## Negative-mode metabolite profile of mouse kidney from Tam-Cre;Pkd1 control mice given scrambled antisense oligonucleotide

These kidneys come from non-cystic control animals in a tamoxifen-inducible Pkd1 model of polycystic kidney disease. The animals were treated with a scrambled, non-targeting antisense oligonucleotide that served as the control for an oligonucleotide silencing asparagine synthetase (Asns). Perfused kidneys were snap-frozen, ground, extracted in cold methanol:acetonitrile:water and measured by targeted LC-MS in negative ion mode.

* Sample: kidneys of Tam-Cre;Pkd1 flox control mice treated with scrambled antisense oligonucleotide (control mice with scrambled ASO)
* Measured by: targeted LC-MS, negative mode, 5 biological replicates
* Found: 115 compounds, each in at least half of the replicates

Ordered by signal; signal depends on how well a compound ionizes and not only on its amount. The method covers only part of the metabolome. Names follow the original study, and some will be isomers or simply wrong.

Ascorbic acid; Glutathione; Palmitic acid; Taurine; Lactic acid; Stearic acid; Docosahexaenoic acid; FA 18:1; Phosphate; FA 20:4; FA 18:2; Glycerophosphoethanolamine.
Pelargonic acid; Capric acid; Cytidine; Myristic acid; Mannitol or Sorbitol; FA 16:1; Succinic acid; Glucose; Malic acid; NAD+; Glycerol 3-phosphate; Lauric acid.
Citric acid; UDP-N-acetylglucosamine; Glutathione disulfide; Phosphoethanolamine; Fumaric acid; 5-Oxoproline; UDP-glucose; UMP; GMP; Pyrophosphate; Inosine; Taurocholic acid.
Dihomo-gamma-linolenic acid; Caprylic acid; Dehydroascorbic acid; FA 18:3; Allantoin; NADH; Uric acid; 10-Formyldihydrofolic acid; EPA; Docosapentaenoic acid; cis-Aconitic acid; 2-Hydroxyglutaric acid.
FA 14:1; Itaconic acid; Hexose phosphate; Pyruvic acid; N-Glycolylneuraminic acid; 9-Oxononanoic acid; S-Glutathionylcysteine; ATP; Ribose 1-phosphate; 3-Hydroxyisobutyric acid; NADP+; Ribose.
N-Acetylneuraminic acid; UDP; CMP-N-acetylneuraminic acid; Hypotaurine; 2-Phosphoglyceric acid or 3-Phosphoglyceric acid; Glycolic acid; Dodecanedioic acid; 10-Hydroxydecanoic acid; CMP; UDP-glucuronic acid; Heptanoic acid; 2-Oxoglutaramic acid.
4-Pyridoxic acid; Phosphocreatine; N-Acetylornithine; Sedoheptulose 1-phosphate; Caproic acid; Rhamnose; 2-Oxoglutaric acid; ADP-ribose; GDP; 5,6-Dihydrothymine; Arabitol or Xylitol or Ribitol; S1P.
Ribitol 5-phosphate; NADPH; 6-Phosphogluconic acid; Taurochenodeoxycholic acid; N-Acetylmethionine; Butyric acid; FAD; Adenylosuccinic acid; Fructose 1,6-bisphosphate; Folic acid; Cystathionine; Glycerophosphocholine.
N-Acetylcitrulline; UTP; Argininosuccinic acid; Phosphoenolpyruvic acid; Orotic acid; Acetyl-CoA; CDP; Glyceraldehyde 3-phosphate or Dihydroxyacetone phosphate; N5-Methylglutamine; PRPP; CTP; FMN.
GTP; Carbamoyl phosphate; Oxaloacetic acid; 2,3-Bisphosphoglyceric acid; Orotidine 5'-phosphate; Prostaglandin E2; Dihydroorotic acid.

Ascorbate and glutathione, two major cellular antioxidants, lead the list, followed by palmitic acid and taurine, a highly abundant osmolyte in the renal medulla. Lactate and TCA cycle intermediates such as succinate, malate and citrate are also well represented.